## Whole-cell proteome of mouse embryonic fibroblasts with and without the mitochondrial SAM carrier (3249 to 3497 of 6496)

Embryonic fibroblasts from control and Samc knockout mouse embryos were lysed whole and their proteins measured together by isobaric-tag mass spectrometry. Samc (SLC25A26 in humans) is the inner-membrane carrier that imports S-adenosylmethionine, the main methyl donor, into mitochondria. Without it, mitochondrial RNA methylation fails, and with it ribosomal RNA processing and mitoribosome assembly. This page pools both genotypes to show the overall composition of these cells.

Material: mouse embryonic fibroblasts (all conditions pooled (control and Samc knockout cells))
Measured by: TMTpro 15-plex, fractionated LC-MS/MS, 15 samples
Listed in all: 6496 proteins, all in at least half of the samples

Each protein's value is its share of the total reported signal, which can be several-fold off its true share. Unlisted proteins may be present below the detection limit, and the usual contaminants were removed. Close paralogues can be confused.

| gene | description | share (ppm) |
| --- | --- | --- |
| Pmvk | Phosphomevalonate kinase | 71 |
| Mta3 | Metastasis-associated protein MTA3 | 71 |
| Rap2c | Ras-related protein Rap-2c | 71 |
| Slc2a1 | Solute carrier family 2, facilitated glucose transporter member 1 | 71 |
| Vps16 | Vacuolar protein sorting-associated protein 16 homolog | 71 |
| Vma22 | Vacuolar ATPase assembly protein VMA22 | 71 |
| Mme | Neprilysin | 71 |
| Akr1e2 | 1,5-anhydro-D-fructose reductase | 71 |
| Ubr3 | E3 ubiquitin-protein ligase UBR3 | 71 |
| Gli3 | Transcriptional activator GLI3 | 71 |
| Pigk | GPI-anchor transamidase | 71 |
| Sec14l1 | SEC14-like protein 1 | 71 |
| Arhgef18 | Rho guanine nucleotide exchange factor 18 | 71 |
| Tmed4 | Transmembrane emp24 domain-containing protein 4 | 71 |
| Llph | Protein LLP homolog | 71 |
| Nudt16l1 | Tudor-interacting repair regulator protein | 71 |
| Isoc1 | Isochorismatase domain-containing protein 1 | 71 |
| Pole3 | DNA polymerase epsilon subunit 3 | 70 |
| Coro7 | Coronin-7 | 70 |
| Gpn1 | GPN-loop GTPase 1 | 70 |
| Dhrs7 | Dehydrogenase/reductase SDR family member 7 | 70 |
| Rheb | GTP-binding protein Rheb | 70 |
| Mapre2 | Microtubule-associated protein RP/EB family member 2 | 70 |
| Vps33b | Vacuolar protein sorting-associated protein 33B | 70 |
| Nup58 | Nucleoporin p58/p45 | 70 |
| Psmb8 | Proteasome subunit beta type-8 | 70 |
| Rps29 | Small ribosomal subunit protein uS14 | 70 |
| Tars3 | Threonine--tRNA ligase 2, cytoplasmic | 70 |
| Mtch2 | Mitochondrial carrier homolog 2 | 70 |
| Fam114a1 | Protein Noxp20 | 70 |
| Clns1a | Methylosome subunit pICln | 70 |
| Polr2j | DNA-directed RNA polymerase II subunit RPB11 | 70 |
| Dip2a | Disco-interacting protein 2 homolog A | 70 |
| Msra | Mitochondrial peptide methionine sulfoxide reductase | 70 |
| Pef1 | Peflin | 70 |
| Dnph1 | 5-hydroxymethyl-dUMP N-hydrolase | 70 |
| Gnl3l | Guanine nucleotide-binding protein-like 3-like protein | 70 |
| Cyth3 | Cytohesin-3 | 70 |
| Nelfa | Negative elongation factor A | 70 |
| Tmem30a | Cell cycle control protein 50A | 70 |
| Acadsb | Short/branched chain specific acyl-CoA dehydrogenase, mitochondrial | 70 |
| Wdr48 | WD repeat-containing protein 48 | 70 |
| Exosc8 | Exosome complex component RRP43 | 70 |
| Rnf113a2 | Ring finger protein 113A2 | 70 |
| Numbl | Numb-like protein | 69 |
| Pard3 | Partitioning defective 3 homolog | 69 |
| Cdc123 | Translation initiation factor eIF2 assembly protein | 69 |
| Carhsp1 | Calcium-regulated heat stable protein 1 | 69 |
| Mfap1b/Mfap1a | Microfibrillar-associated protein 1B | 69 |
| Abr | Active breakpoint cluster region-related protein | 69 |
| Phax | Phosphorylated adapter RNA export protein | 69 |
| Sfn | 14-3-3 protein sigma | 69 |
| Sin3b | Paired amphipathic helix protein Sin3b | 69 |
| Sacs | Sacsin | 69 |
| Xrcc4 | DNA repair protein XRCC4 | 69 |
| Mrps34 | Small ribosomal subunit protein mS34 | 69 |
| Dennd2b | DENN domain-containing protein 2B | 69 |
| Agk | Acylglycerol kinase, mitochondrial | 69 |
| Tkfc | Triokinase/FMN cyclase | 69 |
| Vti1b | Vesicle transport through interaction with t-SNAREs homolog 1B | 69 |
| Uri1 | Unconventional prefoldin RPB5 interactor | 69 |
| Chmp2a | Charged multivesicular body protein 2a | 69 |
| Ccdc50 | Coiled-coil domain-containing protein 50 | 69 |
| Mpi | Mannose-6-phosphate isomerase | 69 |
| Tamm41 | Phosphatidate cytidylyltransferase, mitochondrial | 69 |
| Anapc7 | Anaphase-promoting complex subunit 7 | 69 |
| Slc1a5 | Neutral amino acid transporter B(0) | 69 |
| Ercc3 | General transcription and DNA repair factor IIH helicase/translocase subunit XPB | 69 |
| Ube2q1 | Ubiquitin-conjugating enzyme E2 Q1 | 69 |
| Ess2 | Splicing factor ESS-2 homolog | 69 |
| Lsm2 | U6 snRNA-associated Sm-like protein LSm2 | 69 |
| Ilvbl | 2-hydroxyacyl-CoA lyase 2 | 69 |
| Nsmce2 | E3 SUMO-protein ligase NSE2 | 69 |
| Ndufa6 | NADH dehydrogenase [ubiquinone] 1 alpha subcomplex subunit 6 | 69 |
| Pcf11 | Pre-mRNA cleavage complex 2 protein Pcf11 | 68 |
| Dmxl1 | DmX-like protein 1 | 68 |
| Arpc5l | Actin-related protein 2/3 complex subunit 5-like protein | 68 |
| Sil1 | Nucleotide exchange factor SIL1 | 68 |
| Cyld | Ubiquitin carboxyl-terminal hydrolase CYLD | 68 |
| Nom1 | Nucleolar MIF4G domain-containing protein 1 | 68 |
| Lcmt1 | Leucine carboxyl methyltransferase 1 | 68 |
| Erlec1 | Endoplasmic reticulum lectin 1 | 68 |
| Mcrip1 | Mapk-regulated corepressor-interacting protein 1 | 68 |
| Mast4 | Microtubule-associated serine/threonine-protein kinase 4 | 68 |
| Ndufb4 | NADH dehydrogenase [ubiquinone] 1 beta subcomplex subunit 4 | 68 |
| Stk4 | Serine/threonine-protein kinase 4 | 68 |
| Arhgap24 | Rho GTPase-activating protein 24 | 68 |
| Setd1a | Histone-lysine N-methyltransferase SETD1A | 68 |
| Dnajc24 | DnaJ homolog subfamily C member 24 | 68 |
| Ppp2r5c | Serine/threonine-protein phosphatase 2A 56 kDa regulatory subunit gamma isoform | 68 |
| Atg16l1 | Autophagy-related protein 16-1 | 68 |
| Inpp5b | Type II inositol 1,4,5-trisphosphate 5-phosphatase | 68 |
| Mvk | Mevalonate kinase | 68 |
| Twsg1 | Twisted gastrulation protein homolog 1 | 68 |
| Uqcc1 | Ubiquinol-cytochrome c reductase complex assembly factor 1 | 68 |
| Fbxo4 | F-box only protein 4 | 68 |
| Rbmx | RNA-binding motif protein, X chromosome | 68 |
| Ndrg1 | Protein NDRG1 | 68 |
| Lmod1 | Leiomodin-1 | 68 |
| Ppme1 | Protein phosphatase methylesterase 1 | 68 |
| Pea15 | Astrocytic phosphoprotein PEA-15 | 67 |
| Tns2 | Tensin-2 | 67 |
| Bud23 | 18S rRNA (guanine-N(7))-methyltransferase | 67 |
| Gpx1 | Glutathione peroxidase 1 | 67 |
| Gna11 | Guanine nucleotide-binding protein subunit alpha-11 | 67 |
| Pten | Phosphatidylinositol 3,4,5-trisphosphate 3-phosphatase and dual-specificity protein phosphatase PTEN | 67 |
| Snrpc | U1 small nuclear ribonucleoprotein C | 67 |
| Phf23 | PHD finger protein 23 | 67 |
| Nudt2 | Bis(5'-nucleosyl)-tetraphosphatase [asymmetrical] | 67 |
| Alkbh3 | Alpha-ketoglutarate-dependent dioxygenase alkB homolog 3 | 67 |
| Wipf2 | WAS/WASL-interacting protein family member 2 | 67 |
| Rps6kb1 | Ribosomal protein S6 kinase beta-1 | 67 |
| Urm1 | Ubiquitin-related modifier 1 | 67 |
| Fbxo22 | F-box only protein 22 | 67 |
| Riok2 | Serine/threonine-protein kinase RIO2 | 67 |
| Ghitm | Growth hormone-inducible transmembrane protein | 66 |
| Thbs3 | Thrombospondin-3 | 66 |
| Mroh1 | Maestro heat-like repeat-containing protein family member 1 | 66 |
| Fyttd1 | UAP56-interacting factor | 66 |
| Nhp2 | H/ACA ribonucleoprotein complex subunit 2 | 66 |
| Fads2 | Acyl-CoA 6-desaturase | 66 |
| Acbd5 | Acyl-CoA-binding domain-containing protein 5 | 66 |
| Naa40 | N-alpha-acetyltransferase 40 | 66 |
| Pepd | Xaa-Pro dipeptidase | 66 |
| Noa1 | Nitric oxide-associated protein 1 | 66 |
| Hsbp1 | Heat shock factor-binding protein 1 | 66 |
| Stxbp2 | Syntaxin-binding protein 2 | 66 |
| Rab5a | Ras-related protein Rab-5A | 66 |
| Ptbp3 | Polypyrimidine tract-binding protein 3 | 66 |
| Egfr | Epidermal growth factor receptor | 66 |
| Tmed7 | Transmembrane p24-trafficking protein 7 | 66 |
| Pggt1b | Geranylgeranyl transferase type-1 subunit beta | 66 |
| Nt5dc1 | 5'-nucleotidase domain-containing protein 1 | 66 |
| Tasor2 | Protein TASOR 2 | 66 |
| Gipc1 | PDZ domain-containing protein GIPC1 | 66 |
| Carnmt1 | Carnosine N-methyltransferase | 66 |
| Txnl4a | Thioredoxin-like protein 4A | 66 |
| Zdhhc20 | Palmitoyltransferase ZDHHC20 | 66 |
| Pi4ka | Phosphatidylinositol 4-kinase alpha | 65 |
| Znhit6 | Box C/D snoRNA protein 1 | 65 |
| Pnkp | Bifunctional polynucleotide phosphatase/kinase | 65 |
| Tead1 | Transcriptional enhancer factor TEF-1 | 65 |
| Exosc3 | Exosome complex component RRP40 | 65 |
| Wdfy3 | WD repeat and FYVE domain-containing protein 3 | 65 |
| Tor1a | Torsin-1A | 65 |
| Acox3 | Peroxisomal acyl-coenzyme A oxidase 3 | 65 |
| Zeb1 | Zinc finger E-box-binding homeobox 1 | 65 |
| Sms | Spermine synthase | 65 |
| Arfip2 | Arfaptin-2 | 65 |
| Rps10 | Small ribosomal subunit protein eS10 | 65 |
| Sumo2 | Small ubiquitin-related modifier 2 | 65 |
| Golm2 | Protein GOLM2 | 65 |
| Ifitm2 | Interferon-induced transmembrane protein 2 | 65 |
| Snx16 | Sorting nexin-16 | 65 |
| Irf3 | Interferon regulatory factor 3 | 65 |
| Epb41 | Protein 4.1 | 65 |
| Brcc3 | Lys-63-specific deubiquitinase BRCC36 | 65 |
| Nsrp1 | Nuclear speckle splicing regulatory protein 1 | 65 |
| Dck | Deoxycytidine kinase | 65 |
| Arid1b | AT-rich interactive domain-containing protein 1B | 65 |
| Fdft1 | Squalene synthase | 65 |
| Akap13 | A-kinase anchor protein 13 | 65 |
| Clptm1l | Lipid scramblase CLPTM1L | 65 |
| Abi3bp | ABI gene family, member 3 (NESH)-binding protein | 65 |
| Ppp6r1 | Serine/threonine-protein phosphatase 6 regulatory subunit 1 | 65 |
| Bbx | HMG box transcription factor BBX | 65 |
| Ndufa3 | NADH dehydrogenase [ubiquinone] 1 alpha subcomplex subunit 3 | 65 |
| Mtmr6 | Phosphatidylinositol-3,5-bisphosphate 3-phosphatase MTMR6 | 65 |
| Rab22a | Ras-related protein Rab-22A | 64 |
| Pak1 | Serine/threonine-protein kinase PAK 1 | 64 |
| Ccdc186 | Coiled-coil domain-containing protein 186 | 64 |
| Sf3b6 | Splicing factor 3B subunit 6 | 64 |
| Spast | Spastin | 64 |
| Fbxo38 | F-box only protein 38 | 64 |
| H1fx | H1 histone family, member X | 64 |
| Ppp1r21 | Protein phosphatase 1 regulatory subunit 21 | 64 |
| Sufu | Suppressor of fused homolog | 64 |
| Hdac4 | Histone deacetylase 4 | 64 |
| Paip2 | Polyadenylate-binding protein-interacting protein 2 | 64 |
| Trip4 | Activating signal cointegrator 1 | 64 |
| Abhd6 | Monoacylglycerol lipase ABHD6 | 64 |
| Rnaseh2c | Ribonuclease H2 subunit C | 64 |
| Dhodh | Dihydroorotate dehydrogenase (quinone), mitochondrial | 64 |
| Eri1 | 3'-5' exoribonuclease 1 | 64 |
| Cxadr | Coxsackievirus and adenovirus receptor homolog | 64 |
| Mccc2 | Methylcrotonoyl-CoA carboxylase beta chain, mitochondrial | 64 |
| Gsdmd | Gasdermin-D | 64 |
| Cdipt | CDP-diacylglycerol--inositol 3-phosphatidyltransferase | 64 |
| Arb2a | Cotranscriptional regulator ARB2A | 64 |
| Sf3b5 | Splicing factor 3B subunit 5 | 64 |
| Osbpl1a | Oxysterol-binding protein-related protein 1 | 64 |
| Eml1 | Echinoderm microtubule-associated protein-like 1 | 64 |
| Pcbp4 | Poly(rC)-binding protein 4 | 64 |
| Use1 | Vesicle transport protein USE1 | 64 |
| Ddr2 | Discoidin domain-containing receptor 2 | 64 |
| Wdr55 | WD repeat-containing protein 55 | 64 |
| Rmdn3 | Regulator of microtubule dynamics protein 3 | 64 |
| Unc119 | Protein unc-119 homolog A | 64 |
| Ttc33 | Tetratricopeptide repeat protein 33 | 64 |
| Cbfb | Core-binding factor subunit beta | 64 |
| Bola2 | BolA-like protein 2 | 64 |
| Exog | Nuclease EXOG, mitochondrial | 64 |
| Calcoco1 | Calcium-binding and coiled-coil domain-containing protein 1 | 63 |
| Ptbp2 | Polypyrimidine tract-binding protein 2 | 63 |
| Ipo13 | Importin-13 | 63 |
| Hspbap1 | HSPB1-associated protein 1 | 63 |
| Stx6 | Syntaxin-6 | 63 |
| Tex30 | Testis-expressed protein 30 | 63 |
| Ammecr1/Ammecr1l | Nuclear protein AMMECR1 | 63 |
| Pals2 | Protein PALS2 | 63 |
| Paxbp1 | PAX3- and PAX7-binding protein 1 | 63 |
| Exosc9 | Exosome complex component RRP45 | 63 |
| Oxa1l | Mitochondrial inner membrane protein OXA1L | 63 |
| Atp5mk | ATP synthase F(0) complex subunit k, mitochondrial | 63 |
| Ncaph2 | Condensin-2 complex subunit H2 | 63 |
| Arhgap21 | Rho GTPase-activating protein 21 | 63 |
| Scarf2 | Scavenger receptor class F member 2 | 63 |
| Ndufb8 | NADH dehydrogenase [ubiquinone] 1 beta subcomplex subunit 8, mitochondrial | 63 |
| Dcakd | Dephospho-CoA kinase domain-containing protein | 63 |
| Dnajc1 | DnaJ homolog subfamily C member 1 | 63 |
| Pafah1b2 | Platelet-activating factor acetylhydrolase IB subunit alpha2 | 63 |
| Arid2 | AT-rich interactive domain-containing protein 2 | 63 |
| Ccs | Copper chaperone for superoxide dismutase | 63 |
| Smyd5 | Protein-lysine N-trimethyltransferase SMYD5 | 63 |
| Eif4ebp1 | Eukaryotic translation initiation factor 4E-binding protein 1 | 63 |
| Exosc5 | Exosome complex component RRP46 | 63 |
| Map3k7 | Mitogen-activated protein kinase kinase kinase 7 | 63 |
| Terf2 | Telomeric repeat-binding factor 2 | 62 |
| Dctd | Deoxycytidylate deaminase | 62 |
| Sgcd | Delta-sarcoglycan | 62 |
| Pno1 | RNA-binding protein PNO1 | 62 |
| Fer | Tyrosine-protein kinase Fer | 62 |
| Ccnb2 | G2/mitotic-specific cyclin-B2 | 62 |
| Scfd2 | Sec1 family domain-containing protein 2 | 62 |
| Otulin | Ubiquitin thioesterase otulin | 62 |
| Rpl37 | Large ribosomal subunit protein eL37 | 62 |
| Ufc1 | Ubiquitin-fold modifier-conjugating enzyme 1 | 62 |
| Ephb2 | Ephrin type-B receptor 2 | 62 |
| Snx15 | Sorting nexin-15 | 62 |
| Lsm14b | Protein LSM14 homolog B | 62 |
| Mrpl41 | Large ribosomal subunit protein mL41 | 62 |
| Mtfr1l | Mitochondrial fission regulator 1-like | 62 |
| Lemd3 | Inner nuclear membrane protein Man1 | 62 |
| Kifap3 | Kinesin-associated protein 3 | 62 |
| Get4 | Golgi to ER traffic protein 4 homolog | 62 |
| Haus5 | HAUS augmin-like complex subunit 5 | 62 |
| Mrps31 | Small ribosomal subunit protein mS31 | 62 |
| Srek1 | Splicing regulatory glutamine/lysine-rich protein 1 | 62 |
| Rasal2 | RAS protein activator-like 2 | 62 |